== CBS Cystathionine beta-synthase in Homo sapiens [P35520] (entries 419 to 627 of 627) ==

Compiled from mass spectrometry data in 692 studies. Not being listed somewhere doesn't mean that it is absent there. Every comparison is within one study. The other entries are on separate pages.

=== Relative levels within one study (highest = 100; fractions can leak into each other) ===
SUP-B15 cells 100, HAL-01 cells 66, LC4-1 cells 65, MOLT-3 cells 63, down to REH cells 7
COR-L24 cells 100, KYSE-270 cells 51, SU.86.86 cells 41
embryonic stem cells 100, 2102Ep cells 65, foreskin fibroblasts 4
MKN cells 100, NUGC cells 25
induced pluripotent stem cells 100, iPSC-derived endothelial cells 16, HUVEC 12
HEK293T cells 100, SK-N-AS cells 56, Jurkat cells 8, CAL-33 cells 5
HEK293T cells 100, U2OS cells 22, RPE1 cells 15, HCT116 cells 3
Hep3B cells 100, HuH-6 cells 62, PLC/PRF/5 cells 52, HuH-1 cells 26, down to SNU-387 cells 1
K562 cells 100, MCF7 cells 37, LPS141 cells 11, A431 cells 8, down to BLM cells 1
pancreatic cancer cell lines culture medium 100, cancer-associated fibroblasts culture medium 93, lung cancer cell lines culture medium 64, colorectal cancer cell lines culture medium 44
MIA PaCa-2 cells 100, PANC-1 cells 50, SW1990 cells 32
K562 cells 100, MCF7 cells 57, HEK293 cells 57, LNCaP cells 55, down to RKO cells 1
Hep3B cells 100, Huh-6 cells 62, PLC/PRF/5 cells 52, HuH-1 cells 26, down to SNU-387 cells 1
NCI-H1437 cells culture medium 100, NCI-H23 cells culture medium 60, NCI-H1975 cells culture medium 29
OVSAHO cells 100, A2780 cells 60, NIH:OVCAR-3 cells 49, CaOV3 cells 46, down to JHOC-5 cells 4
K562 cells 100, MOLM-16 cells 7, NOMO-1 cells 4
fractions of HEK293T cells: whole 100, microsomes 69, SEC61b-positive ER membrane vesicles 40

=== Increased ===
22Rv1 prostate cancer cells vs benign RWPE-1 cells, both in MEM — human 22Rv1 prostate cancer cells vs human RWPE-1 benign prostate epithelial cells — 9x (n=3)
RTCB knockout vs non-targeting control, both pre-treated with interferon alpha — human A549 lung adenocarcinoma cells pre-treated with interferon alpha — quantified only in RTCB KO (n=4)
osteogenic induction for 14 days vs growth medium (day 0), control shRNA cells — human ASC/TERT1 adipose-derived mesenchymal stem cells carrying a control shRNA vector — 1.9x (n=3)
EBV infection (2 days) vs uninfected — primary B cells isolated from human peripheral blood and cultured — 7x (n=3)
EBV infection (4 days) vs uninfected — primary B cells isolated from human peripheral blood and cultured — 15x (n=3)
EBV infection (7 days) vs uninfected — primary B cells isolated from human peripheral blood and cultured — 9.8x (n=3)
EBV infection (14 days) vs uninfected — primary B cells isolated from human peripheral blood and cultured — 9x (n=3)
EBV infection (28 days) vs uninfected — primary B cells isolated from human peripheral blood and cultured — 6.1x (n=3)
COVID-19 patients vs healthy controls — high-abundance-protein-depleted serum from adult humans — 1.6x (n=7)
BT-549 triple-negative breast cancer cells vs non-tumorigenic MCF-10A cells — human BT-549 breast cancer cells vs human MCF-10A breast epithelial cells — 8.3x (n=9)
SARS-CoV-2 infection (24 h) vs mock — human Calu-3 cells — 1.6x (n=3)
GC7 vs untreated — human DU145 prostate cancer cells — 1.7x (n=3)
polychromatophilic stage vs late basophilic stage — FACS-sorted erythroid cells from in vitro differentiation of human CD34+ hematopoietic stem and progenitor cells — 1.5x (n=4)
invasive carcinoma vs FOXJ1-negative epithelium — laser-microdissected epithelial cells from human fallopian tube lesions and high-grade serous carcinoma — 3.2x (n=6)
Httex1 72Q vs Httex1 16Q — urea-soluble insoluble fraction of human HEK293 cells transfected with huntingtin exon 1 constructs — 2.8x (n=3)
Httex1 72Q-GFP vs GFP alone — urea-soluble insoluble fraction of human HEK293 cells transfected with huntingtin exon 1 constructs — 3.9x (n=3)
KRAS G12D vs wild-type KRAS expression — human HEK293 Flp-In T-REx cells with tetracycline-induced KRAS-APEX2 fusion — 1.5x (n=3)
Tim8b knockout vs wild type, both untreated — human HEK293 cells — 1.6x (n=3)
ATP5MG-tFT expression vs no fusion protein — human HEK293 Flp-In T-REx cells — 2.6x (n=4)
ATP5MG-tFT vs ILE-Deg-tFT expression — human HEK293 Flp-In T-REx cells — 10x (n=4)
doxycycline-induced SPG7 E409Q vs uninduced (DMSO) — human HEK cells with inducible His-tagged SPG7 — 1.5x (n=5)
HNF4A DNA-binding domain deletion vs wild type, at day 9 — hepatic progenitor cells (day 9 of differentiation) derived from human embryonic stem cells — 1.9x (n=4)
MERS-CoV infection (24 h) vs mock — human Huh7 hepatoma cells — 1.4x (n=3)
SARS-CoV infection (48 h) vs mock — human Huh7 hepatoma cells — 1.5x (n=3)
serum starvation (0.01% FBS, 1 day) vs complete medium — proliferative early-passage human IMR90 lung fibroblasts — 5.2x (n=3)
hydrogen peroxide (2 h, lysed 24 h later) vs untreated — proliferative early-passage human IMR90 lung fibroblasts — 1.6x (n=3)
replicative senescence vs proliferative cells — human IMR90 lung fibroblasts — 1.5x (n=4)
ATG12 knockout vs wild type — day-12 induced neurons derived from human H9 embryonic stem cells — 1.4x (n=3)
iPSC 201B7 vs parental dermal fibroblasts — human induced pluripotent stem cells 201B7 vs human dermal fibroblasts HDF1388 in culture — 13x (n=3)
ATP6V1E1 knockdown vs non-targeting control — lysosomes isolated by Lyso-IP from human K562 CRISPRi cells (total lysosomal extract) — 2x (n=3)
apalutamide-resistant vs parental — human LNCaP prostate cancer cells grown as 3D organoids in matrix — 1.7x (n=4)
LNCaP prostate cancer cells vs benign RWPE-1 cells, both in MEM — human LNCaP prostate cancer cells vs human RWPE-1 benign prostate epithelial cells — 8.1x (n=3)
large cell carcinoma vs adenocarcinoma — early-stage non-small cell lung cancer tumours — 1.5x (n=22)
TGF-β1 vs untreated — human LX-2 hepatic stellate cell line lysates — 1.6x (n=6)
long-term estrogen-deprived (LTED) vs parental, both serum-starved and unstimulated — human MCF7 breast cancer cells — 1.6x (n=3)
long-term estrogen-deprived (LTED) cells in their own estrogen-free medium vs parental cells in normal medium — human MCF7 breast cancer cells — 1.5x (n=3)
long-term estrogen deprivation vs parental regular medium — human MCF7 breast cancer cells — 1.6x (n=3)
TR-57 (150 nM, 48 h) vs DMSO vehicle — human MDA-MB-231 triple-negative breast cancer cells — 2.4x (n=11)
E14 (1 µM, 18 h) vs DMSO — human MM.1S multiple myeloma cells — 1.5x (n=4)
EZH2 inhibitor vs DMSO — human OCI-Ly18 diffuse large B cell lymphoma cells — 3.1x (n=4)
DOT1L inhibitor plus EZH2 inhibitor vs DMSO — human OCI-Ly18 diffuse large B cell lymphoma cells — 2.3x (n=4)
doxycycline-induced CDS2 knockout vs DMSO vehicle — human OMM2.5 uveal melanoma cells expressing Cas9 with a doxycycline-inducible CDS2 sgRNA — 1.4x (n=3)
STAU1 knockdown vs control — human RD embryonal rhabdomyosarcoma cells — 2.8x (n=3)
48 h after enzymatic dissociation vs undissociated monolayer — human induced pluripotent stem cell-derived retinal pigment epithelium monolayers — 1.7x (n=3)
10 µM TBBPA vs DMSO (8 days) — in vitro differentiated human SGBS adipocytes — 2.2x (n=4)
10 µM TCBPA vs DMSO (8 days) — in vitro differentiated human SGBS adipocytes — 1.6x (n=4)
SW620 vs SW480 cells — human SW620 colorectal adenocarcinoma cells vs human SW480 colorectal adenocarcinoma cells — 1.4x (n=3)
day 60 vs day 40 — intact dorsal forebrain-enriched telencephalic organoids grown from human H9 embryonic stem cells — 1.4x (n=3)
early-onset Alzheimer's disease vs age-matched cognitively unimpaired younger controls — post-mortem middle temporal lobe grey matter from human donors — 2x (n=11)
etoposide-resistant WERI-ETOR vs parental WERI-RB1 — human WERI-RB1 retinoblastoma cells — 2.6x (n=5)

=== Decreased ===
PeS-9 (4 µM, 4 h) vs DMSO vehicle — human 22Rv1 prostate cancer cells — 1.6x (n=3)
auranofin vs untreated control — human A375 melanoma cells — 1.8x (n=3)
CR-1-31-B (10 nM, 36 h) vs DMSO — human A375 melanoma cells — 1.6x (n=4)
BRAF-inhibitor-resistant A375R vs parental A375, both DMSO-treated — BRAF-inhibitor-resistant human A375R melanoma cells selected with PLX4032 vs human A375 melanoma cells — 1.6x (n=4)
bleomycin (60 ug/mL, 72 h) vs DMSO control — human A549 lung adenocarcinoma cells — 2.1x (n=5)
dexamethasone (1 µM, 48 h) vs untreated — human A549 lung adenocarcinoma cells — 2.2x (n=4)
cisplatin vs dimethylformamide vehicle — human A549 lung carcinoma cells — 2x (n=5)
day 25 vs day 0 of differentiation — human cerebral organoids derived from stem cells — 1.9x (n=4)
day 43 vs day 0 of differentiation — human cerebral organoids derived from stem cells — 1.9x (n=4)
cortical organoids (IDMA medium) vs undifferentiated iPSCs — 10-week cortical organoids differentiated from human induced pluripotent stem cells vs human induced pluripotent stem cells (UCLiOO017-A-1 line) — 14x (n=3)
cortical organoids (BrainPhys medium) vs undifferentiated iPSCs — 10-week cortical organoids differentiated from human induced pluripotent stem cells vs human induced pluripotent stem cells (UCLiOO017-A-1 line) — 3x (n=3)
Plasmax vs EMEM culture medium — human CRL-1620 brain cancer cells — 3.1x (n=3)
LIN28B siRNA vs non-targeting control siRNA — human Daoy medulloblastoma cells — 1.5x (n=3)
14 days of differentiation (PBS) vs undifferentiated — human neural stem cells differentiated in culture for 14 days vs human neural stem cells in culture — 1.8x (n=3)
rosiglitazone vs solvent control — adipocytes differentiated in culture from stromal vascular fraction cells of human subcutaneous adipose tissue — 2.7x (n=7)
embryoid bodies vs iPSCs — embryoid bodies differentiated from human hi12 iPSCs vs human hi12 induced pluripotent stem cells — 1.6x (n=3)
gefitinib-resistant HCC827/GR vs parental HCC827 — human HCC827 lung adenocarcinoma cells — 15x (n=3)
AAV5 triple transfection (72 h) vs mock transfection — human FreeStyle 293-F (HEK293) suspension cells — 1.7x (n=3)
MFN2-FLAG re-expression vs MFN2 knockout — human HEK293 cells — 1.7x (n=5)
cPDS vs untreated — human HEK293T cells — 1.6x (n=5)
high-dose deoxynivalenol vs DMSO vehicle — differentiated human HepaRG hepatocyte-like cells — 1.8x (n=4)
day 12 of hepatogenic differentiation vs day 0 undifferentiated — human induced pluripotent stem cells undergoing hepatogenic differentiation — 2.6x (n=4)
day 12 of HC3X differentiation vs day 0 undifferentiated — human induced pluripotent stem cells undergoing hepatogenic differentiation — 2.1x (n=4)
day 20 of HC3X differentiation vs day 0 undifferentiated — human induced pluripotent stem cells undergoing hepatogenic differentiation — 4.7x (n=4)
HCMV infection (72 h) vs mock, in wild-type cells — human HFF-1 foreskin fibroblasts — 2.3x (n=4)
venetoclax-azacitidine resistant subline vs parental — human HL-60 acute myeloid leukemia cells — 1.7x (n=4)
Torin2 (24 h) vs DMSO — human HMC3 microglial cells — 1.7x (n=3)
elesclomol with CuCl2 vs vehicle (DMSO) — human HT-1080 fibrosarcoma cells — 1.4x (n=3)
RSL3 vs vehicle (DMSO) — human HT-1080 fibrosarcoma cells — 1.5x (n=3)
ionizing radiation-induced senescence vs proliferating cells — human hTERT RPE-1 retinal pigment epithelial cells — 1.8x (n=4)
Inflachromene (5 days) vs untreated — proliferative early-passage human IMR90 lung fibroblasts — 2.9x (n=3)
induced hepatocytes vs iPSCs, both control — induced hepatocytes differentiated from human iPSCs in culture vs human induced pluripotent stem cells — 1.8x (n=5)
Ngn2-induced neurons (18 days) vs hiPSCs — human hiPSC-derived Ngn2-induced neurons vs human hiPSCs — 9.8x (n=2)
differentiation time point 10 vs time point 1 — human iPSC-derived NGN2-induced glutamatergic neurons — 3x (n=2)
day 2 vs day 0 of neuronal differentiation — H9 human embryonic stem cells differentiating into induced neurons by NGN2 induction — 1.6x (n=2)
day 4 vs day 0 of neuronal differentiation — H9 human embryonic stem cells differentiating into induced neurons by NGN2 induction — 3.6x (n=2)
day 6 vs day 0 of neuronal differentiation — H9 human embryonic stem cells differentiating into induced neurons by NGN2 induction — 6.8x (n=2)
day 8 vs day 0 of neuronal differentiation — H9 human embryonic stem cells differentiating into induced neurons by NGN2 induction — 5.6x (n=2); this study has 2 more such comparisons
day 7 of neuronal induction vs undifferentiated iPSCs — human iPSC-derived cells carrying doxycycline-inducible NGN2, cultured feeder-free — 2x (n=3)
day 14 of neuronal induction vs undifferentiated iPSCs — human iPSC-derived cells carrying doxycycline-inducible NGN2, cultured feeder-free — 2.2x (n=3)
iPSC-derived endothelial cells (day 21) vs undifferentiated iPSCs — human iPSC-derived endothelial cells vs human induced pluripotent stem cells — 4.3x (n=3)
day 17 of differentiation vs day 0 — human induced pluripotent stem cells differentiated into keratinocytes in culture — 6.1x (n=5)
day 3 of neuronal differentiation vs undifferentiated iPSCs — human KOLF2.1J iPSCs differentiated into neurons in culture — 3.1x (n=5)
day 7 of neuronal differentiation vs undifferentiated iPSCs — human KOLF2.1J iPSCs differentiated into neurons in culture — 4.8x (n=5)
day 10 of neuronal differentiation vs undifferentiated iPSCs — human KOLF2.1J iPSCs differentiated into neurons in culture — 4x (n=5)
day 14 of neuronal differentiation vs undifferentiated iPSCs — human KOLF2.1J iPSCs differentiated into neurons in culture — 4.3x (n=5); this study has 2 more such comparisons
day 3 vs day 0 of doxycycline-induced NGN3 differentiation — human NGN3-inducible iPSC-derived neurons (NGN3m line) differentiated in culture — 1.8x (n=3)
day 5 vs day 0 of doxycycline-induced NGN3 differentiation — human NGN3-inducible iPSC-derived neurons (NGN3m line) differentiated in culture — 3.1x (n=3)
day 5 vs day 3 of doxycycline-induced NGN3 differentiation — human NGN3-inducible iPSC-derived neurons (NGN3m line) differentiated in culture — 1.6x (n=3)
day 7 of differentiation vs day 0 iPSCs — human Ff-I01 iPSCs differentiated into hepatocyte-like cells in 2D culture — 2.3x (n=3)
day 9 of differentiation vs day 0 iPSCs — human Ff-I01 iPSCs differentiated into hepatocyte-like cells in 2D culture — 2.4x (n=3)
day 11 of differentiation vs day 0 iPSCs — human Ff-I01 iPSCs differentiated into hepatocyte-like cells in 2D culture — 4.8x (n=3)
day 13 of differentiation vs day 0 iPSCs — human Ff-I01 iPSCs differentiated into hepatocyte-like cells in 2D culture — 7.7x (n=3); this study has 2 more such comparisons
chronic BRAF-inhibitor resistant vs parental, both DMSO-treated — human K029A melanoma cells — 1.6x (n=3)
hepatocellular carcinoma tumor vs adjacent non-tumor tissue — liver tissue from patients with hepatocellular carcinoma — 6.4x (n=124)
lymphocyte-rich hepatocellular carcinoma vs adjacent normal tissue — formalin-fixed paraffin-embedded liver tissue from patients with hepatocellular carcinoma — 2.7x (n=13)
hepatocellular carcinoma tumor vs adjacent non-tumorous liver — immune cell-depleted cell pellets (tumor, hepatocyte and stromal cells) from liver tissue of patients with hepatocellular carcinoma — 6.5x (n=29)
severe alcohol-related hepatitis vs healthy liver — RIPA-soluble protein fraction of human liver tissue — 2.5x (n=11)
severe alcohol-related hepatitis vs alcohol-related cirrhosis — RIPA-soluble protein fraction of human liver tissue — 1.7x (n=12)
severe alcohol-related hepatitis vs healthy liver — RIPA-insoluble protein fraction of human liver tissue — 2.6x (n=11)
10 nM R1881 vs ethanol vehicle — human LNCaP cells grown in charcoal-stripped serum medium — 2x (n=3)
day 15 of differentiation vs day 0, wild type — human LUHMES cells differentiated towards neurons in culture — 4.2x (n=3)
co-culture with neural progenitor cells vs spheroids alone — human MCF-7 breast cancer cells FACS-sorted from 3D spheroids — 1.6x (n=4)
MDA-MB-231 triple-negative breast cancer cells vs non-tumorigenic MCF-10A cells — human MDA-MB-231 breast cancer cells vs human MCF-10A breast epithelial cells — 1.6x (n=9)
100 nM crenolanib vs DMSO control — human MOLM-14 acute myeloid leukemia cells — 1.3x (n=3)
crenolanib plus HPI-1 combination vs DMSO control — human MOLM-14 acute myeloid leukemia cells — 1.6x (n=3)
differentiation time point 10 vs time point 1 — human iPSC-derived patterned motor neurons — 3.2x (n=2)
DNMT3L knockout vs wild type — chromatin-enriched fraction of human H9 naive pluripotent stem cells — 1.9x (n=3)
neural progenitor cells vs pluripotent stem cells — neural progenitor cells differentiated from human induced pluripotent stem cells vs human induced pluripotent stem cells — 17x (n=6)
3D neurosphere culture vs 2D monolayer culture — iPSC-derived neural stem cells from human donors — 1.5x (n=5)
day 21 neural stem cells vs day 0 iPSCs — 3D neural stem cell spheroids derived from human SBAD2 iPSCs by neural induction vs human SBAD2 induced pluripotent stem cells — 4.5x (n=5)
pancreatic ductal adenocarcinoma vs normal — formalin-fixed paraffin-embedded pancreas tissue from people — quantified only in normal (n=9)
500 nM brequinar (24 h) vs DMSO — human PaTu-8988T pancreatic cancer cells — 1.6x (n=3)
5 uM brequinar (24 h) vs DMSO — human PaTu-8988T pancreatic cancer cells — 1.5x (n=3)
long-term zinc treatment vs untreated — human PC-3 prostate cancer cells — 4.8x (n=3)
JNJ-64619178 plus indisulam (96 h) vs DMSO — human PSN1 pancreatic cancer cells — 2.5x (n=8)
palbociclib 6 days vs 2 days — human RPE1 cells arrested in G1 with palbociclib — 1.4x (n=3)
rosiglitazone vs DMSO (8 days) — in vitro differentiated human SGBS adipocytes — 1.6x (n=3)
10 µM TBBPS vs DMSO (8 days) — in vitro differentiated human SGBS adipocytes — 1.6x (n=4)
retinoic acid (7 days) vs vehicle — human SH-SY5Y neuroblastoma cells — 3.1x (n=3)
differentiated vs undifferentiated, wild type — human SH-SY5Y neuroblastoma cells — 5.3x (n=3)
heterozygous USP7 knockout vs wild type, differentiated — human SH-SY5Y neuroblastoma cells — 2.3x (n=3)
retinoic acid in 10% FBS for 6 days vs undifferentiated — human SH-SY5Y neuroblastoma cells — 1.9x (n=3)
retinoic acid then retinoic acid plus TPA in 10% FBS for 6 days vs undifferentiated — human SH-SY5Y neuroblastoma cells — 1.5x (n=3)
retinoic acid in 3% FBS for 6 days vs undifferentiated — human SH-SY5Y neuroblastoma cells — 1.6x (n=3)
differentiation for 10 days vs undifferentiated, wild type — human SH-SY5Y neuroblastoma cells — 1.7x (n=3)
3D culture vs 2D culture — human SK-HEP-1 hepatocellular carcinoma cells — 2.2x (n=4)
8 days vs 0 min of differentiation — human pluripotent stem cells differentiating into cerebral organoids — 1.4x (n=4)
FB23-2 (8 µM, 24 h) vs DMSO — patient-derived SU-DIPGXIII diffuse midline glioma cells — 1.8x (n=3)
PMA-differentiated M0 macrophages vs undifferentiated THP-1 monocytes — PMA-differentiated human THP-1 macrophages vs human THP-1 cells — 4.3x (n=3)
2% DMSO vs N2B27 medium without DMSO — human naive pluripotent stem cells differentiated in 2D culture toward trophectoderm — 2.8x
BAP1 overexpression vs control — trophoblast organoids derived from human trophoblast stem cells — 1.9x (n=3)
temozolomide for 10 days vs untreated — human U251 glioblastoma cells under continuous temozolomide treatment — 1.8x (n=5)
temozolomide for 13 days vs untreated — human U251 glioblastoma cells under continuous temozolomide treatment — 1.7x (n=5)
temozolomide for 21 days vs untreated — human U251 glioblastoma cells under continuous temozolomide treatment — 2.5x (n=5)
TA shRNA knockdown vs no knockdown, both with doxycycline for 9 days — human WaGa Merkel cell carcinoma cells — 2x (n=3)
TA shRNA knockdown vs wild type (10 days) — human WaGa Merkel cell carcinoma cells — 1.8x (n=3)
aging vs control — human WI-38 fibroblast cells — 5.1x

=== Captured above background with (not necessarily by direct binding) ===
GFP-USP11(C318S) pull-down vs GFP alone — anti-GFP pull-downs from human 293 cells — quantified only in USP11 C318S (n=3)
APEX-KCNK3 pull-down vs YFP or empty-vector control — streptavidin pull-downs of biotinylated proteins from human cells expressing APEX constructs — 3.2x (n=3)
NDUFA9 pull-down vs mitochondrial-targeted control, empty vector, DMSO — streptavidin pull-downs of mitochondrial fractions from human cultured cells expressing TurboID (BF) fusions — 2.1x (n=3)
FLAG-TurboID-UPF1 vs FLAG-TurboID alone, in wild-type cells — streptavidin pull-downs of biotinylated proteins from human Flp-In T-REx 293 cells expressing FLAG-TurboID constructs — quantified only in UPF1 WT (n=3)
FLAG-TurboID-UPF1 vs FLAG-TurboID alone, in SMG7 knockout cells — streptavidin pull-downs of biotinylated proteins from human Flp-In T-REx 293 cells expressing FLAG-TurboID constructs — quantified only in UPF1 SMG7 KO (n=3)
ATP5MG-tFT pull-down vs ILE-Deg-tFT pull-down — GFP-Trap pull-downs from human HEK293 Flp-In T-REx cells — 3.6x (n=4)
10 µM P4:30 probe vs DMSO without probe — streptavidin pull-downs of probe-labeled proteins from HEK293 cell lysate — 2.1x (n=4, technical repeats)
GFP-NRBP1 pull-down vs wild-type cells (no GFP), untreated — anti-GFP pull-downs from human HEK293 cells — 3.3x (n=5, technical repeats)
APEX2-SEC31A vs APEX2 alone, in TECPR2 mutant cells — human 293T cells expressing APEX2 alone or APEX2-tagged ER exit site components — 2.3x (n=4)
FLAG-YARS1 pull-down vs FLAG tag alone — anti-FLAG pull-downs from human HEK293T cells transfected with FLAG-tagged YARS1 vs anti-FLAG pull-downs from human HEK293T cells transfected with FLAG tag only — quantified only in FLAG-YARS1 (n=3)
HA-NS1 (F103/M106, G184) pull-down vs untransfected control — anti-HA pull-downs from human HEK293T cells — 18x (n=4)
AIFM1-HA pull-down vs mock — anti-HA pull-downs from human HEK293T AIFM1 knockout cells — 21x (n=4)
DDR1 pY484 phosphopeptide pull-down vs blocked beads — pull-downs from a mixed lysate of human Jurkat, MCF-7, MV4-11 and SK-N-BE2 cells — 3x (n=14, technical repeats)
PPP4R3A-Venus vs Venus alone, V5 control cells, untreated — affinity purifications from human OVCAR5 cells — 2.2x (n=3)
G3BP1-APEX vs NES-APEX pull-down, both with DMSO and arsenate stress — streptavidin pull-downs of APEX-biotinylated proteins from tetracycline-induced human U2OS cells under sodium arsenate stress — 3.9x (n=3)
G3BP1-APEX vs NES-APEX pull-down, both with QUMA-1 and arsenate stress — streptavidin pull-downs of APEX-biotinylated proteins from tetracycline-induced human U2OS cells under sodium arsenate stress — 3x (n=4)
GFP-VPS4a pull-down vs GFP control pull-down — anti-GFP pull-downs from human U2OS cells — 4.1x (n=3)

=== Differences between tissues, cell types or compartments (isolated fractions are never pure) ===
embryonal carcinoma cells vs foreskin fibroblasts — Homo sapiens — 13x higher (n=3)
CAF secretome vs colorectal cancer cell secretome — Homo sapiens culture medium — 2.2x higher (n=9)
isolated cerebral vessels vs bulk cortical tissue — cortical brain tissue of healthy adult humans — 5.9x lower (n=4)
nucleus vs cytoplasm in mock-infected cells — Homo sapiens cultured cells — 13x lower (n=4)
embryonic stem cells vs foreskin fibroblasts — Homo sapiens — 24x higher (n=3)
fibroblasts vs iPSCs — Homo sapiens — 2.6x lower (n=3)
foreskin fibroblasts vs H9 embryonic stem cells — Homo sapiens — 1.9x lower (n=3)
foreskin fibroblasts vs HS980 embryonic stem cells — Homo sapiens — 2.1x lower (n=3)
microsomes vs cell lysate — human HEK293T cells expressing cleavable epitope-tagged SEC61b — 1.5x lower (n=3)
hepatic stellate cells vs hepatocytes — Homo sapiens — 19x lower (n=3)
HT-29 cells vs iPSCs — Homo sapiens — 14x lower (n=3)
HUVECs vs iPSCs — Homo sapiens — 8.5x lower (n=3)
hiPS cells vs HEK293 cells, both carrying inducible KRAB-dCas9 — Homo sapiens — 4.7x higher (n=3)
KURAMOCHI vs OVSAHO cells — Homo sapiens — 7.8x lower (n=6)
KURAMOCHI vs NIHOVCAR3 cells — Homo sapiens — 3.8x lower (n=6)
KURAMOCHI vs CAOV3 cells — Homo sapiens — 3.6x lower (n=6)
CD44-negative GLAST-negative oligodendrocyte-like cells vs CD44-positive GLAST-positive astrocyte-like cells — sorted cells of the IDH1-mutant astrocytoma-derived line LGG275 after growth factor withdrawal — 2x lower (n=3)
liver sinusoidal endothelial cells vs hepatocytes — Homo sapiens — 160x lower (n=3)
MCF-7 vs HEK293 cells — Homo sapiens — 1.8x higher (n=3)
hSYN1::dTomato+ neurons vs SOX2::EGFP+ progenitors at day 60 — Homo sapiens — 1.5x higher (n=3)
islets vs exocrine tissue, non-pregnant — Homo sapiens — 3.4x lower (n=6)
PC3 vs 22RV1 cells, both vehicle controls in full medium — Homo sapiens — 5.7x lower (n=2)
RKO cells vs iPSCs — Homo sapiens — 31x lower (n=3)
fibroblast-like synoviocytes vs mesenchymal stromal cells — Homo sapiens — 7.2x lower (n=5)

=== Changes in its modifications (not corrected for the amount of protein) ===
K30 acetylation (P35520): HDAC3 knockout with catalytically inactive HDAC3 vs wild type — human HAP1 cells — 1.5x lower (n=3)
K405 acetylation (P35520): HDAC3 knockout with catalytically inactive HDAC3 vs wild type — human HAP1 cells — 1.3x lower (n=3)
S23 phosphorylation (P0DN79): 8 days vs 0 min of differentiation — human pluripotent stem cells differentiating into cerebral organoids — 1.4x lower (n=4)